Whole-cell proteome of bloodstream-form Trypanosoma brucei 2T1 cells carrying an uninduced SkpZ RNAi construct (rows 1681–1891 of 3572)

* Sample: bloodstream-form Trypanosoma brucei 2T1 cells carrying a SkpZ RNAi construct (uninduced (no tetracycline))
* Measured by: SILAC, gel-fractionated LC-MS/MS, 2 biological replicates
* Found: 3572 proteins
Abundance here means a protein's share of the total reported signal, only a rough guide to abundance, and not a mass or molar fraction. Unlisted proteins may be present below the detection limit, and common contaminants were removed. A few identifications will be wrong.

* AGC essential kinase 1 (Tb927.3.2440) — 32 ppm
* Uncharacterized protein (Tb927.1.2970) — 32 ppm
* syntaxin 5 (Tb927.10.14200) — 32 ppm
* calmodulin, putative (Tb927.9.6130) — 32 ppm
* zinc-finger of a C2HC-type, putative (Tb927.11.16610) — 32 ppm
* phosphatidylinositol-4-phosphate 5-kinase, putative (Tb927.10.4770) — 32 ppm
* lipoic acid containing carrier protein, putative (Tb927.9.9840) — 32 ppm
* cysteine desulfurase (Tb927.11.1670) — 32 ppm
* leucine carboxyl methyltransferase, putative (Tb927.10.4460) — 32 ppm
* Bifunctional NAD(P)H-hydrate repair enzyme (Tb927.7.3770) — 32 ppm
* Component of motile flagella 22 (Tb927.11.3360) — 32 ppm
* Domain of unknown function (DUF1767), putative (Tb927.8.2040) — 32 ppm
* phosphoglycerate kinase (Tb927.1.720) — 32 ppm
* hypothetical protein, conserved (Tb927.11.7590) — 32 ppm
* ubiquitin fold modifier protein, putative (Tb927.8.5380) — 32 ppm
* hypothetical protein, conserved (Tb927.7.640) — 31 ppm
* transport protein particle (TRAPP) subunit, putative (Tb927.9.12150) — 31 ppm
* endoplasmatic reticulum retrieval protein, putative (Tb927.7.2510) — 31 ppm
* Tripartite attachment complex 40 (Tb927.4.1610) — 31 ppm
* Vesicle-trafficking protein SEC22, putative (Tb927.10.15130) — 31 ppm
* coatomer subunit zeta, putative (Tb927.10.4270) — 31 ppm
* DNA-directed RNA polymerase I largest subunit (Tb927.8.5090) — 31 ppm
* hypothetical protein (Tb927.7.7510) — 31 ppm
* SMP-30/Gluconolaconase/LRE-like region, putative (Tb927.8.5830) — 31 ppm
* E2-like ubiquitin-conjugation enzyme (Tb927.2.1890) — 31 ppm
* hypothetical protein, conserved (Tb927.5.990) — 31 ppm
* Xaa-Pro aminopeptidase, putative (Tb927.3.2090) — 31 ppm
* leucine-rich repeat protein (LRRP), putative (Tb927.11.1960) — 31 ppm
* dynein light chain type 1, putative (Tb927.11.11435) — 31 ppm
* sec1 family transport protein, putative (Tb927.9.1780) — 31 ppm
* tubulin gamma chain (Tb927.3.910) — 31 ppm
* hypothetical protein, conserved (Tb927.7.510) — 31 ppm
* cAMP-dependent protein kinase catalytic subunit 3 (Tb927.10.13010) — 31 ppm
* hypothetical protein, conserved (Tb927.3.1300) — 30 ppm
* p-nitrophenylphosphatase, putative (Tb927.8.7510) — 30 ppm
* centrin-4 (Tb927.7.3410) — 30 ppm
* dynein light chain, putative (Tb927.5.4440) — 30 ppm
* hypothetical protein, conserved (Tb927.9.13320) — 30 ppm
* retrotransposon hot spot protein (RHS, pseudogene), putative (Tb927.1.240) — 30 ppm
* thymine-7-hydroxylase, putative (Tb927.7.7500) — 30 ppm
* S-adenosylmethionine decarboxylase proenzyme (Tb927.6.4410) — 30 ppm
* ERV/ALR sulfhydryl oxidase domain-containing protein (Tb927.9.6060) — 30 ppm
* invariant surface glycoprotein, putative (Tb927.5.310) — 30 ppm
* RNA polymerase subunit, putative (Tb927.11.14490) — 30 ppm
* phosphopantothenoylcysteine synthetase, putative (Tb927.3.1970) — 30 ppm
* E2-like ubiquitin-conjugation enzyme, putative (Tb927.9.5650) — 30 ppm
* hypothetical protein, conserved (Tb927.10.3920) — 30 ppm
* Eukaryotic translation initiation factor 4E-3 (Tb927.11.11770) — 30 ppm
* hypothetical protein (Tb927.6.815) — 30 ppm
* rhomboid-like protein (Tb927.8.4150) — 30 ppm
* oxidoreductase, putative (Tb927.8.3970) — 30 ppm
* dynein light chain, putative (Tb927.10.4690) — 30 ppm
* CAMK/CAMKL family protein kinase, putative (Tb927.10.3900) — 30 ppm
* Component of motile flagella 44 (Tb927.5.2270) — 30 ppm
* Domain of Unknown Function (DUF1042), putative (Tb927.8.4460) — 30 ppm
* Domain of unknown function (DUF4505), putative (Tb927.11.5890) — 30 ppm
* AMP deaminase, putative (Tb927.9.9740) — 30 ppm
* RNA-binding protein, putative (Tb927.8.6440) — 30 ppm
* ribosome biogenesis protein, putative (Tb927.10.14680) — 30 ppm
* cytoskeleton associated protein, putative (Tb927.7.2640) — 29 ppm
* regulator of chromosome condensation 1-like protein (Tb927.11.10330) — 29 ppm
* pre-mRNA splicing factor, putative (Tb927.5.1340) — 29 ppm
* hypothetical protein, conserved (Tb927.10.7350) — 29 ppm
* calcium/calmodulin-dependent protein kinase, putative (Tb927.7.2750) — 29 ppm
* ATP-dependent DNA helicase, putative (Tb927.11.12600) — 29 ppm
* hook complex protein, conserved (Tb927.10.3010) — 29 ppm
* repressor activator protein 1 (Tb927.11.370) — 29 ppm
* hypothetical protein, conserved (Tb927.4.2920) — 29 ppm
* Protein of unknown function (DUF2012), putative (Tb927.7.1290) — 29 ppm
* Bromodomain, putative (Tb927.11.13400) — 29 ppm
* hypothetical protein, conserved (Tb927.6.1560) — 29 ppm
* SET domain containing protein, putative (Tb927.10.8060) — 29 ppm
* hypothetical protein, conserved (Tb927.11.10260) — 29 ppm
* hypothetical protein, conserved (Tb927.4.860) — 29 ppm
* pyroglutamyl-peptidase I, putative (Tb927.4.2670) — 29 ppm
* hypothetical protein, conserved (Tb927.7.6670) — 29 ppm
* hypothetical protein, conserved (Tb927.10.7750) — 29 ppm
* adaptor complex protein (AP) 3 delta subunit 1, putative (Tb927.5.3610) — 29 ppm
* Selenophosphate synthetase 2 (Tb927.10.9410) — 29 ppm
* hypothetical protein, conserved (Tb927.10.10370) — 29 ppm
* NADH-dependent fumarate reductase (Tb927.10.3650) — 28 ppm
* small GTP-binding protein Rab28, putative (Tb927.6.3040) — 28 ppm
* hypothetical protein, conserved (Tb927.10.11140) — 28 ppm
* ubiquitin carboxyl-terminal hydrolase, putative (Tb927.11.250) — 28 ppm
* solanesyl-diphosphate synthase, putative (Tb927.9.5890) — 28 ppm
* ubiquitin-conjugating enzyme E2, putative (Tb927.11.14200) — 28 ppm
* Snf7, putative (Tb927.11.2110) — 28 ppm
* Exocyst complex component Sec3, putative (Tb927.5.2980) — 28 ppm
* Nucleoporin NUP119 (Tb927.11.9780) — 28 ppm
* hypothetical protein, conserved (Tb927.4.3180) — 28 ppm
* hypothetical protein, conserved (Tb927.9.9230) — 28 ppm
* predicted VPS53-like domain protein (Tb927.10.15540) — 28 ppm
* conserved protein (Tb927.6.1860) — 28 ppm
* hypothetical protein, conserved (Tb927.9.8810) — 28 ppm
* katanin, putative (Tb927.10.1210) — 28 ppm
* hypothetical protein, conserved (Tb927.9.13240) — 28 ppm
* U3 small nucleolar RNA-associated protein 10, putative (Tb927.9.2900) — 28 ppm
* hypothetical protein, conserved (Tb927.10.4550) — 28 ppm
* Chaperonin HSP60, mitochondrial (Tb927.11.15040) — 28 ppm
* zinc finger protein family member, putative (Tb927.7.2140) — 28 ppm
* hypothetical protein, conserved (Tb927.5.4400) — 28 ppm
* isovaleryl-CoA dehydrogenase (Tb927.11.1540) — 28 ppm
* ABC transporter, putative (Tb927.9.6310) — 28 ppm
* calpain, putative (Tb927.11.1110) — 28 ppm
* RAD50 DNA repair-like protein (Tb927.11.8210) — 28 ppm
* ABC transporter, mitochondrial, putative (Tb927.11.540) — 28 ppm
* isopentenyl-diphosphate delta-isomerase (type II) (Tb927.9.9000) — 28 ppm
* Protein of unknown function (DUF1014), putative (Tb927.11.4360) — 28 ppm
* Archaic Translocase of outer membrane 19 kDa subunit (Tb927.9.10560) — 28 ppm
* hypothetical protein, conserved (Tb927.8.7210) — 28 ppm
* short-chain dehydrogenase, putative (Tb927.9.14070) — 27 ppm
* hypothetical protein, conserved (Tb927.7.6640) — 27 ppm
* nexin-dynein regulatory complex 2 (Tb927.11.7240) — 27 ppm
* hypothetical protein, conserved (Tb927.3.2670) — 27 ppm
* dihydrolipoamide branched chain transacylase, putative (Tb927.5.4330) — 27 ppm
* DIS3-like exonuclease, putative (Tb927.11.8290) — 27 ppm
* Sybindin-like family, putative (Tb927.11.15930) — 27 ppm
* hypothetical protein, conserved (Tb927.10.10620) — 27 ppm
* prefoldin, putative (Tb927.7.2590) — 27 ppm
* actin, putative (Tb927.11.3880) — 27 ppm
* hypothetical protein, conserved (Tb927.9.12830) — 27 ppm
* hypothetical protein, conserved (Tb927.10.8410) — 27 ppm
* rhodanese-like domain containing protein, putative (Tb927.11.13610) — 27 ppm
* Eukaryotic protein of unknown function (DUF846), putative (Tb927.2.4410) — 27 ppm
* kinesin, putative (Tb927.8.6830) — 27 ppm
* heat shock protein DNAJ, putative (Tb927.7.2070) — 27 ppm
* Flagellum attachment zone protein 4 (Tb927.9.10530) — 27 ppm
* DNA topoisomerase ii (Tb927.9.5590) — 27 ppm
* Nucleoporin NUP48 (Tb927.11.4540) — 27 ppm
* magnesium-dependent phosphatase-1/HAD phosphatase, family IIIC, putative (Tb927.11.2840) — 27 ppm
* 64 kDa invariant surface glycoprotein (Tb927.5.1430) — 27 ppm
* synaptotagmin, putative (Tb927.10.13740) — 27 ppm
* hypothetical protein, conserved (Tb927.4.2320) — 27 ppm
* hypothetical protein, conserved (Tb927.10.11510) — 26 ppm
* Conserved hypothetical ATP binding protein, putative (Tb927.3.1150) — 26 ppm
* mRNA export factor MEX67 (Tb927.11.2370) — 26 ppm
* leucine-rich repeat protein (LRRP), putative (Tb927.10.5980) — 26 ppm
* Phage tail fibre repeat, putative (Tb927.5.1120) — 26 ppm
* chaperone protein DnaJ, putative (Tb927.9.8160) — 26 ppm
* RNA editing exonuclease 2 (Tb927.10.3570) — 26 ppm
* Flagellum attachment zone protein 24 (Tb927.10.720) — 26 ppm
* Atypical serine/threonine protein kinase BUD32, putative (Tb927.11.850) — 26 ppm
* hypothetical protein, conserved (Tb927.7.3700) — 26 ppm
* synaptojanin (N-terminal domain), putative (Tb927.9.10640) — 26 ppm
* Overproducer of inositol protein 10 homolog, putative (Tb927.1.1400) — 26 ppm
* 5-3 exoribonuclease D (Tb927.10.6220) — 26 ppm
* inositol/phosphatidylinositol phosphatase, putative (Tb927.9.5680) — 26 ppm
* hypothetical protein, conserved (Tb927.11.14970) — 26 ppm
* histone deacetylase, putative (Tb11.v5.0660) — 26 ppm
* small nuclear ribonucleoprotein Sm-G (Tb927.11.14310) — 26 ppm
* ADP-ribosylation factor-like protein, putative (Tb927.9.7230) — 26 ppm
* hypothetical protein, conserved (Tb927.10.11780) — 26 ppm
* RNA-editing 3 terminal uridylyl transferase 1 (Tb927.7.3950) — 26 ppm
* hypothetical protein, conserved (Tb927.11.5020) — 26 ppm
* Uncharacterized protein (Tb927.1.5000) — 26 ppm
* N-acetyltransferase subunit ARD1 (Tb927.11.4530) — 26 ppm
* hypothetical protein, conserved (Tb927.11.8180) — 26 ppm
* VID27 cytoplasmic protein, putative (Tb927.8.820) — 26 ppm
* Peroxisome biogenesis protein 2 (Tb927.3.2340) — 26 ppm
* retrotransposon hot spot protein (RHS, pseudogene), putative (Tb11.1810b) — 26 ppm
* Protein arginine N-methyltransferase 7 (PRMT7) — 26 ppm
* emp24/gp25L/p24 family/GOLD, putative (Tb927.8.8030) — 26 ppm
* nuclear transport factor 2 protein, putative (Tb927.7.5760) — 26 ppm
* ER-golgi trafficking TRAPP I complex 85 kDa subunit, putative (Tb927.3.1620) — 26 ppm
* chaperone protein DnaJ, putative (Tb927.10.6610) — 26 ppm
* hypothetical protein, conserved (Tb927.7.4870) — 26 ppm
* hypothetical protein, conserved (Tb927.11.16350) — 25 ppm
* Flagellum attachment zone protein 14 (Tb927.8.6980) — 25 ppm
* hypothetical protein, conserved (Tb927.3.4510) — 25 ppm
* hypothetical protein, conserved (Tb927.11.8230) — 25 ppm
* leucine-rich repeat protein (LRRP), putative (Tb927.7.7240) — 25 ppm
* glycosomal transporter (GAT3), putative (Tb927.11.1070) — 25 ppm
* retrotransposon hot spot protein 7 (RHS7), putative (Tb927.7.1970) — 25 ppm
* acetyltransferase, putative (Tb927.5.2280) — 25 ppm
* hypothetical protein, conserved (Tb927.10.12630) — 25 ppm
* Sphingosine kinase (Tb927.7.1240) — 25 ppm
* ubiquitin-conjugating enzyme E2, putative (Tb927.8.920) — 25 ppm
* ATP-dependent DEAH-box RNA helicase, putative (Tb927.6.740) — 25 ppm
* Pescadillo N-terminus/BRCA1 C Terminus (BRCT) domain containing protein, putative (Tb927.9.8200) — 25 ppm
* chaperone protein DnaJ, putative (Tb927.6.3120) — 25 ppm
* Archaic translocase of outer membrane 11 kDa subunit (Tb927.10.11030) — 25 ppm
* hypothetical protein, conserved (Tb927.3.4030) — 25 ppm
* p21-C-terminal region-binding protein, putative (Tb927.11.9050) — 25 ppm
* tricarboxylate carrier, putative (Tb927.9.4310) — 25 ppm
* ATPase family associated with various cellular activities (AAA), putative (Tb927.6.2930) — 25 ppm
* metallo-peptidase, Clan MG, Family M24 (Tb927.9.13490) — 25 ppm
* tubulin-tyrsoine ligase-like protein, putative (Tb927.11.6810) — 25 ppm
* Ankyrin repeats (3 copies), putative (Tb927.7.7250) — 25 ppm
* Vps52 / Sac2 family, putative (Tb927.7.1580) — 25 ppm
* Putative serine esterase (DUF676), putative (Tb927.11.11710) — 25 ppm
* Succinate dehydrogenase assembly factor 2, mitochondrial (Tb927.6.2510) — 25 ppm
* hypothetical protein, conserved (Tb927.8.1320) — 25 ppm
* CAMK/CAMKL family protein kinase, putative (Tb927.8.870) — 25 ppm
* Vacuolar transporter chaperone complex subunit 1 (VTC1) — 25 ppm
* 60S ribosomal protein L39, putative (Tb927.8.5260) — 25 ppm
* SUMO-interacting motif-containing protein (Tb927.8.1290) — 25 ppm
* hypothetical protein, conserved (Tb927.11.1440) — 25 ppm
* ATP-dependent DEAD/H RNA helicase, putative (Tb927.7.7300) — 25 ppm
* hypothetical protein, conserved (Tb927.11.10430) — 25 ppm
* small nuclear ribonucleoprotein sm d3 (Tb927.4.890) — 25 ppm
* Capping enzyme RNA triphosphatase 1 (Tb927.3.2190) — 24 ppm
* Component of motile flagella 76b (Tb927.10.3310) — 24 ppm
* Vps54-like protein, putative (Tb927.10.8600) — 24 ppm
* Enkuring domain-containig protein (Tb927.1.990) — 24 ppm
* aquaglyceroporin 2 (Tb927.10.14170) — 24 ppm
* hypothetical protein, conserved (Tb927.11.4810) — 24 ppm
* Ribosomal RNA processing protein 41A (Tb927.10.7450) — 24 ppm
* hypothetical protein, conserved (Tb11.v5.0365) — 24 ppm
* conserved protein, unknown function (Tb927.11.6010) — 24 ppm
* Alpha/beta hydrolase family, putative (Tb927.11.14160) — 24 ppm
* mitochondrial DNA polymerase I protein D, putative (Tb927.11.3260) — 24 ppm